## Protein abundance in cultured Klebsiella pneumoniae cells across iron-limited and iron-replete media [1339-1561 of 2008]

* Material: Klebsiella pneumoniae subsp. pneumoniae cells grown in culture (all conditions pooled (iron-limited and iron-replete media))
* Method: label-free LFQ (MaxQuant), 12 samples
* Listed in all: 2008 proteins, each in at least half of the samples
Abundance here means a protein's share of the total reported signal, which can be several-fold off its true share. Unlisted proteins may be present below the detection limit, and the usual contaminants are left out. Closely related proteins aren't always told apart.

| Symbol | Protein id | Protein | Abundance (ppm) | Found in |
| --- | --- | --- | --- | --- |
| yaiA | A6T5B4 | Protein YaiA | 39 | 12/12 |
| hpaE | A6THU9 | 4-hydroxyphenylacetate catabolism | 39 | 12/12 |
| ygeA | A6TDI1 | Aspartate racemase | 39 | 12/12 |
| yaeR | A6T4Y9 | Enzyme | 39 | 12/12 |
| ubiX | A6TBZ7 | Flavin prenyltransferase UbiX | 39 | 12/12 |
| KPN_00835 | A6T6Q0 | Flavin reductase like domain-containing protein | 39 | 12/12 |
| hnr | A6TAL0 | Regulator of RpoS | 39 | 12/12 |
| yjeP | A6TH76 | Periplasmic binding protein | 39 | 12/12 |
| KPN_00241 | A6T523 | Na+-transporting NADH:ubiquinone oxidoreductase, subunit NqrC | 38 | 12/12 |
| emrR | A6TCU8 | Regulator of plasmid mcrB operon (Microcin B17 synthesis) | 38 | 12/12 |
| yjcD | A6TGY6 | NCS2 family permease | 38 | 12/12 |
| mraZ | A6T4M4 | Transcriptional regulator MraZ | 38 | 12/12 |
| mug | A6TE50 | G/U mismatch-specific DNA glycosylase | 38 | 12/12 |
| ygdK | A6TD92 | Fe-S metabolism associated domain-containing protein | 38 | 12/12 |
| KPN_01487 | A6T8J8 | Multidrug resistance efflux pump | 38 | 12/12 |
| lpxD | A6T4Y1 | UDP-3-O-(3-hydroxymyristoyl)glucosamine N-acyltransferase | 38 | 12/12 |
| dsdA | A6TFY0 | D-serine dehydratase | 38 | 11/12 |
| ldcA | A6TAW1 | L, D-carboxypeptidase A (In murein recycling) | 38 | 12/12 |
| yggN | A6TDW6 | DUF2884 domain-containing protein | 38 | 12/12 |
| ydcI | A6T9W0 | Transcriptional regulator (LysR familiy) | 38 | 12/12 |
| ribD | A6T5E7 | Riboflavin biosynthesis protein RibD | 37 | 12/12 |
| yrbE | A6TEL3 | Intermembrane phospholipid transport system permease protein MlaE | 37 | 12/12 |
| ftsI | A6T4M7 | Peptidoglycan D,D-transpeptidase FtsI | 37 | 12/12 |
| ispC | A6T4X5 | 1-deoxy-D-xylulose 5-phosphate reductoisomerase | 37 | 12/12 |
| msbB | A6TB25 | Lipid A biosynthesis acyltransferase | 37 | 12/12 |
| slyX | A6TEY6 | Protein SlyX | 37 | 12/12 |
| yciE | A6T7L3 | Uncharacterized protein | 37 | 12/12 |
| rihA | A6T9S2 | Pyrimidine-specific ribonucleoside hydrolase RihA | 37 | 12/12 |
| menB | A6TBV6 | 1,4-dihydroxy-2-naphthoyl-CoA synthase | 37 | 12/12 |
| murI | A6TGF1 | Glutamate racemase | 37 | 12/12 |
| lasT | A6TI16 | tRNA (cytidine/uridine-2'-O-)-methyltransferase TrmJ | 37 | 8/12 |
| yffB | A6TC93 | Conserved thioredoxin-like protein | 37 | 12/12 |
| gntU | A6TF53 | Low-affinity gluconate transporter | 37 | 12/12 |
| KPN_01040 | A6T7A4 | Lysozyme inhibitor LprI-like N-terminal domain-containing protein | 37 | 11/12 |
| amiA | A6TC67 | N-acetylmuramoyl-L-alanine amidase AmiA | 37 | 12/12 |
| yehS | A6TBK8 | DUF1456 family protein | 37 | 12/12 |
| KPN_01542 | A6T8Q2 | 3-oxoadipate enol-lactonase II | 37 | 12/12 |
| yiaD | A6TFG2 | Outer membrane protein | 36 | 12/12 |
| yadF | A6T4S3 | Carbonic anhydrase | 36 | 12/12 |
| ygcF | A6TD51 | 7-carboxy-7-deazaguanine synthase | 36 | 12/12 |
| yigL | A6TGK6 | Conserved protein, phosphatase-like domain | 36 | 12/12 |
| bisC | A6TFG1 | Biotin sulfoxide reductase | 36 | 12/12 |
| iscA | A6TCE9 | Iron-binding protein IscA | 36 | 12/12 |
| KPN78578_33170 | A6TDV7 | UPF0301 protein KPN78578_33170 | 36 | 12/12 |
| yhhF | A6TF84 | Ribosomal RNA small subunit methyltransferase D | 36 | 12/12 |
| rnfC | A6T9X6 | Ion-translocating oxidoreductase complex subunit C | 36 | 11/12 |
| yafJ | A6T519 | Amidotransferase | 36 | 12/12 |
| ytfM | A6THD3 | Translocation and assembly module subunit TamA | 36 | 12/12 |
| mck | A6TIM9 | Ribonuclease VapC | 36 | 12/12 |
| artP | A6T6W2 | Arginine transport ATP-binding protein ArtP | 36 | 12/12 |
| trmA | A6TGE9 | tRNA/tmRNA (uracil-C(5))-methyltransferase | 36 | 12/12 |
| mmuP | A6T590 | S-methylmethionine transport protein (APC family) | 35 | 12/12 |
| ampE | A6T4Q2 | Transmembrane protein, putative protease | 35 | 12/12 |
| yegQ | A6TBH9 | tRNA hydroxylation protein P | 35 | 12/12 |
| fpr | A6TFQ3 | Flavodoxin/ferredoxin--NADP reductase | 35 | 12/12 |
| coaA | A6TGN1 | Pantothenate kinase | 35 | 12/12 |
| ypeA | A6TC66 | Acetyltransferase KPN_02777 | 35 | 12/12 |
| KPN_02389 | A6TB44 | Cytoplasmic protein | 35 | 12/12 |
| truD | A6TD37 | tRNA pseudouridine synthase D | 35 | 12/12 |
| sapA | A6T803 | Peptide transport periplasmic protein | 35 | 12/12 |
| ydeJ | A6T8V7 | Competence damage-inducible protein A | 35 | 12/12 |
| KPN_02109 | A6TAB6 | Putative aliphatic sulfonates-binding protein | 34 | 12/12 |
| rimI | A6THY8 | [Ribosomal protein bS18]-alanine N-acetyltransferase | 34 | 10/12 |
| fabR | A6TGE7 | HTH-type transcriptional repressor FabR | 34 | 12/12 |
| yeaE | A6T7Q7 | An aldehyde reductase | 34 | 12/12 |
| zntB | A6T884 | Zinc transport protein ZntB | 34 | 12/12 |
| rnk | A6T682 | Regulator of nucleoside diphosphate kinase | 34 | 12/12 |
| rnt | A6TA01 | Ribonuclease T | 34 | 12/12 |
| ycbZ | A6T749 | endopeptidase La | 33 | 12/12 |
| repA2 | A6TIC5 | DNA replication | 33 | 12/12 |
| rcsC | A6TBT5 | Sensor histidine kinase RcsC | 33 | 12/12 |
| udk | A6TBG6 | Uridine kinase | 33 | 12/12 |
| yeaY | A6TAX8 | Outer membrane protein | 33 | 12/12 |
| selB | A6TFJ0 | Selenocysteine-specific elongation factor | 33 | 12/12 |
| KPN_01492 | A6T8K3 | Glutamate dehydrogenase | 33 | 12/12 |
| yjfP | A6THA0 | Hydrolase | 33 | 12/12 |
| xseB | A6T5F5 | Exodeoxyribonuclease 7 small subunit | 32 | 12/12 |
| erfK | A6TB85 | L,D-TPase catalytic domain-containing protein | 32 | 11/12 |
| epd | A6TDT2 | D-erythrose-4-phosphate dehydrogenase | 32 | 12/12 |
| KPN_01833 | A6T9J3 | Uncharacterized protein | 32 | 12/12 |
| yohG | A6TBM3 | Channel/filament proteins | 32 | 12/12 |
| hisP | A6TBZ2 | ATP-binding component of histidine transport | 32 | 12/12 |
| rimL | A6T9V3 | Acetyl transferase | 32 | 12/12 |
| thiI | A6T5F6 | tRNA sulfurtransferase | 32 | 12/12 |
| fadJ | A6TC19 | Fatty acid oxidation complex subunit alpha | 32 | 12/12 |
| KPN_02546 | A6TBJ3 | Ribitol dehydrogenase | 32 | 12/12 |
| dapF | A6TGJ2 | Diaminopimelate epimerase | 32 | 12/12 |
| mreC | A6TER6 | Cell shape-determining protein MreC | 32 | 12/12 |
| ytfQ | A6THD9 | D-ribose transport protein (ABC superfamily, peri_bind) | 32 | 10/12 |
| tatB | A6TGL7 | Sec-independent protein translocase protein TatB | 31 | 12/12 |
| dkgB | A6T504 | Methylglyoxal reductase DkgB | 31 | 12/12 |
| fadI | A6TC20 | 3-ketoacyl-CoA thiolase | 31 | 12/12 |
| hmpA | A6TCG6 | Flavohemoprotein | 31 | 12/12 |
| tauC | A6T594 | Taurine transport protein (ABC superfamily, membrane) | 31 | 9/12 |
| mltA | A6TD94 | Membrane-bound lytic murein transglycosylase A | 31 | 12/12 |
| treF | A6TFC2 | Cytoplasmic trehalase | 31 | 12/12 |
| cydC | A6T6Y3 | Glutathione/L-cysteine transport system ATP-binding/permease protein CydC | 31 | 12/12 |
| lipB | A6T691 | Octanoyltransferase | 31 | 12/12 |
| yacG | A6T4P3 | DNA gyrase inhibitor YacG | 31 | 12/12 |
| sseB | A6TCE3 | Enhanced serine sensitivity | 31 | 12/12 |
| yghZ | A6TC36 | Oxidoreductase | 30 | 12/12 |
| yfeY | A6TC64 | Outer membrane lipoprotein YfeY | 30 | 12/12 |
| hemG | A6TGM8 | Protoporphyrinogen IX dehydrogenase [quinone] | 30 | 12/12 |
| KPN_02083 | A6TA90 | Monooxygenase, FAD-binding Glucose-methanol-choline oxidoreductase | 30 | 12/12 |
| KPN_01832 | A6T9J2 | Uncharacterized protein | 30 | 12/12 |
| yihD | A6TG63 | Protein YihD | 30 | 11/12 |
| cca | A6TE35 | Multifunctional CCA protein | 30 | 12/12 |
| yebO | A6TAZ6 | Uncharacterized protein YebO | 30 | 12/12 |
| yieH | A6TG24 | Enzyme with a phophatase-like domain | 30 | 12/12 |
| wabN | A6TFL8 | Deacetylase | 30 | 12/12 |
| exbD | A6TE00 | Biopolymer transport protein ExbD | 30 | 12/12 |
| rseA | A6TCI6 | Anti-sigma-E factor RseA | 30 | 12/12 |
| KPN_03825 | A6TF78 | Aminotransferase class-III | 29 | 12/12 |
| KPN_01730 | A6T990 | ABC transporter, nucleotide binding/ATPase protein | 29 | 12/12 |
| yeaP | A6T7N4 | diguanylate cyclase | 29 | 12/12 |
| aceA | A6TGR7 | Isocitrate lyase | 29 | 12/12 |
| yibP | A6TFK9 | Protease, membrane-associated | 29 | 12/12 |
| degS | A6TEP3 | Serine endoprotease DegS | 29 | 12/12 |
| yecM | A6TB42 | VOC family protein | 29 | 12/12 |
| pspB | A6T810 | Phage shock protein B | 29 | 12/12 |
| KPN_01655 | A6T915 | 2-oxoglutarate-dependent ethylene/succinate-forming enzyme | 29 | 12/12 |
| KPN_00590 | A6T619 | S-transferase | 29 | 12/12 |
| KPN_01588 | A6T8U8 | Universal stress protein | 29 | 12/12 |
| exuR | A6TED3 | Negative regulator of exu regulon, exuT, uxaAC, and uxuB | 29 | 12/12 |
| phoQ | A6T7J7 | histidine kinase | 29 | 12/12 |
| KPN_00434 | A6T5L5 | Transcriptional repressor of lactose catabolism (GalR/LacI family) | 29 | 12/12 |
| KPN_02060 | A6TA67 | Acetolactate synthase, catabolic | 28 | 12/12 |
| coaE | A6T4P5 | Dephospho-CoA kinase | 28 | 12/12 |
| recJ | A6TDP6 | Single-stranded-DNA-specific exonuclease RecJ | 28 | 12/12 |
| KPN_04369 | A6TGP4 | Phosphotransferase system, lactose/cellobiose-specific IIB subunit | 28 | 11/12 |
| recG | A6TFQ1 | ATP-dependent DNA helicase RecG | 28 | 12/12 |
| recR | A6T5N5 | Recombination protein RecR | 28 | 12/12 |
| ispD | A6TD39 | 2-C-methyl-D-erythritol 4-phosphate cytidylyltransferase | 28 | 12/12 |
| nadA | A6T6G9 | Quinolinate synthase | 28 | 12/12 |
| truB | A6TEI5 | tRNA pseudouridine synthase B | 28 | 12/12 |
| ydhA | A6T9Y7 | C-type lysozyme inhibitor domain-containing protein | 28 | 11/12 |
| zur | A6TGV5 | Zinc uptake regulation protein | 27 | 12/12 |
| yeiU | A6TBQ4 | Lipid A 1-diphosphate synthase | 27 | 11/12 |
| nirD | A6TF06 | Nitrite reductase (NADH) small subunit | 27 | 10/12 |
| KPN_02082 | A6TA89 | Gluconate dehydrogenase cytochrome c subunit, putative | 27 | 12/12 |
| aroP | A6T4Q5 | Aromatic amino acid transport protein AroP | 27 | 12/12 |
| wecG | A6TGI3 | UDP-N-acetyl-D-mannosaminuronic acid transferase | 27 | 9/12 |
| yjiM | A6THS7 | 2-hydroxyglutaryl-CoA dehydratase | 27 | 12/12 |
| fepA | A6T631 | Outer membrane porin, receptor for ferric enterobactin and colicins B and D | 27 | 10/12 |
| KPN_01778 | A6T9D8 | ASCH domain-containing protein | 27 | 12/12 |
| clsA | A6TAJ7 | Cardiolipin synthase A | 27 | 12/12 |
| gldA | A6TGD6 | Glycerol dehydrogenase | 27 | 11/12 |
| KPN78578_22920 | A6TAY2 | UPF0181 protein KPN78578_22920 | 27 | 11/12 |
| ycfU | A6T7H5 | Transport protein of outer membrane lipoproteins (ABC superfamily, membrane) | 27 | 12/12 |
| smp | A6TI01 | Membrane protein, transcribed divergently from serB | 27 | 11/12 |
| malT | A6TF41 | HTH-type transcriptional regulator MalT | 27 | 12/12 |
| potA | A6T7J4 | Spermidine/putrescine import ATP-binding protein PotA | 27 | 12/12 |
| recD | A6TDF5 | RecBCD enzyme subunit RecD | 27 | 12/12 |
| KPN_02025 | A6TA32 | Diguanylate cyclase | 26 | 12/12 |
| fnr | A6T8P0 | Transcriptional regulation of aerobic, anaerobic respiration, osmotic balance | 26 | 12/12 |
| cpdA | A6TE21 | 3',5'-cyclic adenosine monophosphate phosphodiesterase CpdA | 26 | 12/12 |
| diaA | A6TEG8 | DnaA initiator-associating protein DiaA | 26 | 12/12 |
| yebY | A6TB11 | DUF2511 domain-containing protein | 26 | 12/12 |
| yidR | A6TFZ2 | DUF3748 domain-containing protein | 26 | 12/12 |
| yggT | A6TDW2 | YggT family protein | 26 | 11/12 |
| mutL | A6TH85 | DNA mismatch repair protein MutL | 26 | 12/12 |
| aroM | A6T5B5 | Protein of aro operon, regulated by aroR | 26 | 12/12 |
| rmlA | A6TGH7 | Glucose-1-phosphate thymidylyltransferase | 26 | 12/12 |
| yhjL | A6TFD3 | Cellulose synthase | 25 | 11/12 |
| yciF | A6T7L2 | Structural proteins | 25 | 12/12 |
| kefC | A6T4I3 | Glutathione-regulated potassium-efflux system protein KefC | 25 | 12/12 |
| mdlB | A6T5J3 | Multidrug resistance-like ATP-binding protein MdlB | 25 | 12/12 |
| maf | A6TER4 | dTTP/UTP pyrophosphatase | 25 | 12/12 |
| macA | A6T6X6 | Accessory protein to ABC-type macrolide transport protein MacB | 25 | 12/12 |
| tesA | A6T5Q2 | Thioesterase 1/protease 1/lysophospholipase L1 | 25 | 12/12 |
| dhaD | A6TEA5 | Glycerol dehydrogenase | 25 | 11/12 |
| xseA | A6TCC4 | Exodeoxyribonuclease 7 large subunit | 25 | 12/12 |
| apaH | A6T4I5 | Bis(5'-nucleosyl)-tetraphosphatase, symmetrical | 25 | 12/12 |
| KPN_00559 | A6T5Y8 | Mg2+ transport ATPase, P-type 1 | 25 | 12/12 |
| yraL | A6TEG5 | Ribosomal RNA small subunit methyltransferase I | 25 | 12/12 |
| waaQ | A6TFL9 | Lipopolysaccharide heptosyltransferase 3 | 25 | 12/12 |
| fdoG | A6TG85 | Formate dehydrogenase-N subunit alpha | 25 | 9/12 |
| ycfX | A6T7H8 | N-acetyl-D-glucosamine kinase | 25 | 11/12 |
| murQ | A6TFU2 | N-acetylmuramic acid 6-phosphate etherase | 25 | 12/12 |
| KPN78578_47680 | A6TI08 | Inosine/xanthosine triphosphatase | 25 | 11/12 |
| deoR | A6T6T7 | Transcriptional repressor for deo operon, tsx, nupG | 24 | 12/12 |
| ychK | A6TAL1 | Transmembrane protein | 24 | 12/12 |
| tatE | A6T688 | Probable Sec-independent protein translocase protein TatE | 24 | 10/12 |
| yccA | A6T771 | TEGT family carrier/transport protein | 24 | 12/12 |
| bioH | A6TF35 | Pimeloyl-[acyl-carrier protein] methyl ester esterase | 24 | 12/12 |
| mntR | A6T6R0 | Transcriptional regulator MntR | 24 | 10/12 |
| yqjC | A6TED6 | DUF1090 domain-containing protein | 24 | 9/12 |
| cmoA | A6TB39 | Carboxy-S-adenosyl-L-methionine synthase | 24 | 12/12 |
| KPN_04791 | A6THV3 | Dehydrogenase | 24 | 12/12 |
| KPN_04798 | A6THW0 | Transcriptional regulator (N-terminal) putative sugar-binding domain of regulator protein (C-terminal) | 24 | 10/12 |
| lpxB | A6T4Y4 | Lipid-A-disaccharide synthase | 24 | 12/12 |
| yjcE | A6TGY7 | Sodium:hydrogen antiporter (CPA1 family) | 24 | 12/12 |
| KPN_01061 | A6T7C3 | Bacterial regulatory protein, TetR | 24 | 12/12 |
| kdpE | A6T6D5 | Regulator of kdp operon (Transcriptional effector) | 24 | 12/12 |
| dppD | A6TFE9 | ABC-type dipeptide transporter | 24 | 12/12 |
| stpA | A6TCT3 | DNA-binding protein | 24 | 12/12 |
| rsmG | A6TG44 | Ribosomal RNA small subunit methyltransferase G | 23 | 12/12 |
| KPN_04435 | A6TGV6 | Hemolysin | 23 | 12/12 |
| nadK | A6TCM2 | NAD kinase | 23 | 12/12 |
| KPN_00623 | A6T652 | ABC transporter, permease protein | 23 | 10/12 |
| dedD | A6TC00 | Cell division protein DedD | 23 | 12/12 |
| wecB | A6TGH4 | UDP-N-acetylglucosamine 2-epimerase | 23 | 12/12 |
| nuoL | A6TBW4 | NADH-quinone oxidoreductase subunit L | 23 | 6/12 |
| yejM | A6TBS2 | Inner membrane protein YejM | 23 | 12/12 |
| mraY | A6T4N0 | Phospho-N-acetylmuramoyl-pentapeptide-transferase | 23 | 12/12 |
| yrbF | A6TEL4 | Intermembrane phospholipid transport system ATP-binding protein MlaF | 23 | 10/12 |
| ansA | A6T7R5 | L-asparaginase 1 | 23 | 12/12 |
| dbpA | A6T885 | ATP-dependent RNA helicase DbpA | 23 | 12/12 |
| rstB | A6T8M9 | histidine kinase | 23 | 11/12 |
| yfhH | A6TCH5 | Transport protein (ABC superfamily, membrane) | 22 | 9/12 |
| aroQ | A6TES1 | 3-dehydroquinate dehydratase | 22 | 11/12 |
| tam | A6T906 | Trans-aconitate 2-methyltransferase | 22 | 12/12 |
| hemD | A6TGI7 | Uroporphyrinogen-III synthase | 22 | 12/12 |
| glnD | A6T4W9 | Bifunctional uridylyltransferase/uridylyl-removing enzyme | 22 | 12/12 |
| dadA | A6TAW4 | D-amino acid dehydrogenase | 22 | 12/12 |
| glsA | A6T8Z6 | Glutaminase | 22 | 12/12 |
| cycA | A6THB8 | D-alanine/D-serine/glycine transport protein (APC family) | 22 | 11/12 |
| ygfF | A6TDR4 | Oxidoreductase | 22 | 12/12 |
| alsE | A6T960 | D-allulose-6-phosphate 3-epimerase | 22 | 10/12 |
| yjgP | A6THI3 | Lipopolysaccharide export system permease protein LptF | 22 | 12/12 |
| ycjX | A6T813 | Enzyme | 22 | 12/12 |
| KPN_pKPN5p08214 | A6TJ21 | Uncharacterized protein | 22 | 12/12 |
| rlmD | A6TD57 | 23S rRNA (uracil(1939)-C(5))-methyltransferase RlmD | 22 | 10/12 |